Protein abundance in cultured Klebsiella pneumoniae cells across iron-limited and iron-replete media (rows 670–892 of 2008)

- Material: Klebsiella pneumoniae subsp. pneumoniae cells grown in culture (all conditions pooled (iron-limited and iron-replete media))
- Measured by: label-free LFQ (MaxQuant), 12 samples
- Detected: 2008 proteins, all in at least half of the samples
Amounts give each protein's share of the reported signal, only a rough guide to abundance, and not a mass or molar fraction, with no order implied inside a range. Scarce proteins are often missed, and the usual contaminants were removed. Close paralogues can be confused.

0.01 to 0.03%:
Gene,Accession,Name
acpD,A6T8J4,FMN dependent NADH:quinone oxidoreductase
acs,A6TGZ9,Acetyl-coenzyme A synthetase
amyA,A6TB71,Cytoplasmic alpha-amylase
apt,A6T5N2,Adenine phosphoribosyltransferase
arcB,A6TEM8,Aerobic respiration control sensor protein
argA,A6TDF3,Amino-acid acetyltransferase
argP,A6TDS6,HTH-type transcriptional regulator ArgP
arnB,A6TFA0,UDP-4-amino-4-deoxy-L-arabinose--oxoglutarate aminotransferase
aroC,A6TC15,Chorismate synthase
ascG,A6TCY0,AscBF operon repressor
bioB,A6T6L5,Biotin synthase
bioD,A6T6L8,ATP-dependent dethiobiotin synthetase BioD
cbpA,A6TH30,Curved DNA-binding protein
cueO,A6T4S0,Multicopper oxidase CueO
cysE,A6TFK2,Serine acetyltransferase
cysM,A6TC58,Cysteine synthase
cysQ,A6THC5,"3'(2'),5'-bisphosphate nucleotidase CysQ"
dapE,A6TC94,Succinyl-diaminopimelate desuccinylase
dfp,A6TFN0,Coenzyme A biosynthesis bifunctional protein CoaBC
dhaK,A6TEA9,Glycerone kinase
dld,A6TBL6,Quinone-dependent D-lactate dehydrogenase
elaA,A6TBW0,Protein ElaA
exbB,A6TE01,Biopolymer transport protein ExbB
fabA,A6T748,3-hydroxydecanoyl-[acyl-carrier-protein] dehydratase
fabH,A6T7F1,Beta-ketoacyl-[acyl-carrier-protein] synthase III
fadR,A6TAW6,Fatty acid metabolism regulator protein
fdx,A6TCE6,2Fe-2S ferredoxin
fhuA,A6T4V4,"Outer membrane pore protein, receptor for ferrichrome, colicin M, and phages T1, T5 and phi80"
fmt,A6TEU1,Methionyl-tRNA formyltransferase
folC,A6TC01,Dihydrofolate synthase/folylpolyglutamate synthase
folX,A6TBY9,Dihydroneopterin triphosphate 2'-epimerase
frsA,A6T533,Esterase FrsA
ftsE,A6TF82,Cell division ATP-binding protein FtsE
ftsY,A6TF83,Signal recognition particle receptor FtsY
gabD,A6T538,"Succinate-semialdehyde dehydrogenase I, NADP-dependent"
gcvT,A6TDR7,Aminomethyltransferase
glgA,A6TF48,Glycogen synthase
glpK,A6TFR2,Glycerol kinase
glpX,A6TFQ2,"Fructose-1,6-bisphosphatase"
gor,A6TFB9,Glutathione reductase
gph,A6TF09,Phosphoglycolate phosphatase
gpmB,A6TI09,Probable phosphoglycerate mutase GpmB
hemB,A6T597,Delta-aminolevulinic acid dehydratase
hemC,A6TGI8,Porphobilinogen deaminase
hflX,A6TH88,GTPase HflX
hisI,A6TBC9,Histidine biosynthesis bifunctional protein HisIE
hslO,A6TF25,33 kDa chaperonin
htpX,A6TB00,Protease HtpX
iscR,A6TCF2,HTH-type transcriptional regulator IscR
ispF,A6TD38,"2-C-methyl-D-erythritol 2,4-cyclodiphosphate synthase"
kdsB,A6T710,3-deoxy-manno-octulosonate cytidylyltransferase
KPN78578_04440,A6T5N4,Nucleoid-associated protein KPN78578_04440
KPN78578_06520,A6T692,UPF0250 protein KPN78578_06520
KPN78578_10770,A6T7G7,UPF0227 protein KPN78578_10770
KPN78578_15540,A6T8U4,UPF0482 protein KPN78578_15540
KPN78578_25600,A6TBQ0,Elongation factor P-like protein
KPN78578_33850,A6TE25,UPF0441 protein KPN78578_33850
KPN_00521,A6T5V0,Uncharacterized protein
KPN_00622,A6T651,ABC transporter
KPN_00789,A6T6K4,UspA domain-containing protein
KPN_01108,A6T7H0,Ferric aerobactin receptor
KPN_01209,A6T7S1,Zinc-containing alcohol dehydrogenase superfamily
KPN_01321,A6T832,Intracellular protease/amidase
KPN_01697,A6T957,Glyoxalase/bleomycin resistance protein/dioxygenas
KPN_01800,A6T9G0,ABC transporter
KPN_01911,A6T9S1,DUF406 domain-containing protein
KPN_02061,A6TA68,Diacetyl reductase [(S)-acetoin forming]
KPN_02099,A6TAA6,Amino acid-binding protein
KPN_02441,A6TB90,Dehydrogenase
KPN_02462,A6TBA9,S-adenosylhomocysteine hydrolase
KPN_02921,A6TCK6,Cytoplasmic protein
KPN_03415,A6TDZ0,Aminotransferase
KPN_03418,A6TDZ3,Uncharacterized protein
KPN_04511,A6TH32,DSBA oxidoreductase
KPN_04737,A6THQ3,Outer membrane transport protein involved in copper (Silver) tolerance
KPN_04739,A6THQ5,Outer membrane transport protein involved in copper (Silver) tolerance
lamB2,A6TGU6,Maltoporin 2
ldcC,A6T4Y8,lysine decarboxylase
lepB,A6TCI2,Signal peptidase I
lipA,A6T689,Lipoyl synthase
livF,A6TF69,High-affinity branched-chain amino acid transport ATP-binding protein
livG,A6TF70,High-affinity branched-chain amino acid transport ATP-binding protein LivG
lldD,A6TFK0,L-lactate dehydrogenase
lpoA,A6TEG6,Penicillin-binding protein activator LpoA
lpxA,A6T4Y3,Acyl-[acyl-carrier-protein]--UDP-N-acetylglucosamine O-acyltransferase
mdoH,A6T7C6,Glucans biosynthesis glucosyltransferase H
metI,A6T501,D-methionine transport system permease protein MetI
metJ,A6TGC7,Met repressor
metR,A6TGK8,HTH-type transcriptional regulator MetR
miaB,A6T6B5,tRNA-2-methylthio-N(6)-dimethylallyladenosine synthase
mnmA,A6T7K3,tRNA-specific 2-thiouridylase MnmA
mnmE,A6TG09,tRNA modification GTPase MnmE
mnmG,A6TG45,tRNA uridine 5-carboxymethylaminomethyl modification enzyme MnmG
moaB,A6T6M6,Molybdenum cofactor biosynthesis protein B
modA,A6T6J2,"Molybdate transport protein (ABC superfamily, peri_bind)"
modF,A6T6I9,ATP-binding component of molybdate transport system
mpl,A6THE4,"UDP-N-acetylmuramate--L-alanyl-gamma-D-glutamyl-meso-2,6-diaminoheptandioate ligase"
mppA,A6T821,Periplasmic murein tripeptide (L-Ala-gamma-D-Glut-m-DAP) permease
mrp,A6TBK6,Iron-sulfur cluster carrier protein
msbA,A6T706,ATP-binding transport protein multicopy suppressor of htrB
murC,A6T4N4,UDP-N-acetylmuramate--L-alanine ligase
murD,A6T4N1,UDP-N-acetylmuramoylalanine--D-glutamate ligase
murG,A6T4N3,UDP-N-acetylglucosamine--N-acetylmuramyl-(pentapeptide) pyrophosphoryl-undecaprenol N-acetylglucosamine transferase
mutS,A6TD24,DNA mismatch repair protein MutS
nagA,A6T6C0,N-acetylglucosamine-6-phosphate deacetylase
nagE,A6T6C2,PTS family enzyme IIC/enzyme IIB/enzyme IIC
narG,A6TAL9,nitrate reductase (quinone)
nirB,A6TF05,Nitrite reductase (NAD(P)H) subunit
nlpD,A6TD34,Murein hydrolase activator NlpD
nuoB,A6TBX3,NADH-quinone oxidoreductase subunit B
ompF,A6T721,Outer membrane protein 1a
ompR,A6TF28,DNA-binding dual transcriptional regulator OmpR
osmB,A6T7Z1,"Lipoprotein, osmotically inducible"
oxyR,A6TGE5,Morphology and auto-aggregation control protein
panB,A6T4T0,3-methyl-2-oxobutanoate hydroxymethyltransferase
parC,A6TE12,DNA topoisomerase 4 subunit A
patA,A6TEB2,Putrescine aminotransferase
pcnB,A6T4T2,Poly(A) polymerase I
pdxH,A6T9Y6,Pyridoxine/pyridoxamine 5'-phosphate oxidase
pepP,A6TDS0,Xaa-Pro aminopeptidase
phoC,A6T7R8,Acid phosphatase
potD,A6T7J1,Putrescine-binding periplasmic protein
ppiA,A6TF02,Peptidyl-prolyl cis-trans isomerase
ppiC,A6TGG2,Peptidyl-prolyl cis-trans isomerase C
ppnP,A6T5B6,Pyrimidine/purine nucleoside phosphorylase
prfB,A6TDP5,Peptide chain release factor 2
prfC,A6THZ0,Peptide chain release factor 3
prmA,A6TES6,Ribosomal protein L11 methyltransferase
proX,A6TCU5,"Glycine/betaine/proline transport protein (ABC superfamily, peri_bind)"
pstS,A6TG32,Phosphate-binding protein PstS
purE,A6T5Q8,N5-carboxyaminoimidazole ribonucleotide mutase
purN,A6TCB4,Phosphoribosylglycinamide formyltransferase
pyrB,A6THH4,Aspartate carbamoyltransferase catalytic subunit
pyrF,A6T7Y9,Orotidine 5'-phosphate decarboxylase
pyrI,A6THH3,Aspartate carbamoyltransferase regulatory chain
queF,A6TD67,NADPH-dependent 7-cyano-7-deazaguanine reductase
rapZ,A6TEM4,RNase adapter protein RapZ
rdgC,A6T5B7,Recombination-associated protein RdgC
rhlE,A6T6P5,ATP-dependent RNA helicase RhlE
rimM,A6TCL6,Ribosome maturation factor RimM
rlmI,A6T766,Ribosomal RNA large subunit methyltransferase I
rlmN,A6TCD6,Dual-specificity RNA methyltransferase RlmN
rlpB,A6T6A2,LPS-assembly lipoprotein LptE
rnd,A6TAX6,Ribonuclease D
rng,A6TER3,Ribonuclease G
rob,A6TI10,Right origin-binding protein
rph,A6TFN5,Ribonuclease PH
rsmC,A6THY6,Ribosomal RNA small subunit methyltransferase C
rsmH,A6T4M5,Ribosomal RNA small subunit methyltransferase H
slt,A6TI06,peptidoglycan lytic exotransglycosylase
sopA,A6TIC6,RepFiA replicon essential function protein
sopB,A6TIC7,RepFiA replicon essential function protein
speB,A6TDU9,Agmatinase
speD,A6T4R5,S-adenosylmethionine decarboxylase proenzyme
speE,A6T4R6,Polyamine aminopropyltransferase
sseA,A6TCE0,Sulfurtransferase
ssuD,A6T736,Alkanesulfonate monooxygenase
sufC,A6TAE6,ATP-binding component of a transport system
sufD,A6TAE5,Required for stability of iron-sulfur component of FhuF
tesB,A6T5J6,Acyl-CoA thioesterase 2
tgt,A6T5D8,Queuine tRNA-ribosyltransferase
thyA,A6TDG3,Thymidylate synthase
tolB,A6T6G6,Tol-Pal system protein TolB
tolQ,A6T6G3,Tol-Pal system protein TolQ
tyrR,A6T817,HTH-type transcriptional regulatory protein TyrR
ubiG,A6TBT7,Ubiquinone biosynthesis O-methyltransferase
usg,A6TC05,Semialdehyde dehydrogenase NAD-binding domain-containing protein
uvrB,A6T6L9,UvrABC system protein B
uxaC,A6TED1,Uronate isomerase
vacJ,A6TC23,Lipoprotein
wzc,A6TBF7,Tyrosine autokinase
xthA,A6T7T2,Exodeoxyribonuclease III
yajG,A6T5H7,Lipoprotein
ybcJ,A6T5R3,Uncharacterized protein
ybeM,A6T687,NAD(P)-binding amidase-type enzyme (C-N hydrolase family)
ybeX,A6T6B2,Magnesium and cobalt efflux protein CorC
ybeZ,A6T6B4,PhoH-like protein
ybgI,A6T6E3,GTP cyclohydrolase 1 type 2 homolog
ybiB,A6T6P7,Glycosyl transferase family 3 N-terminal domain-containing protein
yccJ,A6T792,YccJ protein
ycdO,A6T7B0,Iron uptake system component EfeO
yceD,A6T7E8,Large ribosomal RNA subunit accumulation protein YceD
yciK,A6T7X9,Short chain dehydrogenase
yciL,A6T7X7,Pseudouridine synthase
yciO,A6T7X1,Uncharacterized protein YciO
ydfH,A6T8U9,Transcriptional repressor (GntR family)
yeaD,A6T7Q8,Putative glucose-6-phosphate 1-epimerase
yebE,A6TB17,Tellurite resistance TerB family protein
yebR,A6TB03,GAF domain-containing protein
yeeZ,A6TBC1,Enzyme
yegS,A6TBI0,Probable lipid kinase YegS-like
yfaY,A6TBV0,CinA-like protein
yfbU,A6TBY0,UPF0304 protein YfbU
yfcB,A6TC16,Ribosomal protein uL3 glutamine methyltransferase
yfcF,A6TBY7,Glutathione S-transferase
yfeX,A6TC63,Dyp-type peroxidase
yfgM,A6TCD2,Ancillary SecYEG translocon subunit
yfhM,A6TCD9,Alpha-2-macroglobulin
yggV,A6TDW4,dITP/XTP pyrophosphatase
ygiM,A6TE34,SH3b domain-containing protein
ygiN,A6TE18,ABM domain-containing protein
yhbG,A6TEM0,Lipopolysaccharide export system ATP-binding protein LptB
yhbL,A6TEM7,Glyoxalase
yhcM,A6TEP0,Cell division protein ZapE
yhfA,A6TEZ5,OsmC family protein
yigB,A6TGJ5,Enzyme with a phophatase-like domain
yihX,A6TG75,Phosphatase
yjbJ,A6TGV4,CsbD-like domain-containing protein
yjdC,A6TH45,Regulator (TetR/AcrR family)
yjfH,A6TH96,23S rRNA (guanosine-2'-O-)-methyltransferase RlmB
yliA,A6T6S7,Glutathione import ATP-binding protein GsiA
ymdB,A6T7C2,O-acetyl-ADP-ribose deacetylase
ynaF,A6T8F5,Universal stress protein F
yniC,A6T7V3,"Enzyme, with a phophatase-like domain"
yoaB,A6TAY1,RutC family protein YoaB
yqiC,A6TE30,Ubiquinone biosynthesis accessory factor UbiK
yqiE,A6TE23,ADP-ribose pyrophosphatase
yqjG,A6TEE1,Enzyme with S-transferase domain
yrbD,A6TEL2,"Transport protein (ABC superfamily, peri_bind)"
yrfE,A6TF21,"Conserved protein, MutT-like protein"
ytfG,A6THC2,Oxidoreductase
zipA,A6TC48,Cell division protein ZipA
znuA,A6TB27,High-affinity zinc uptake system protein ZnuA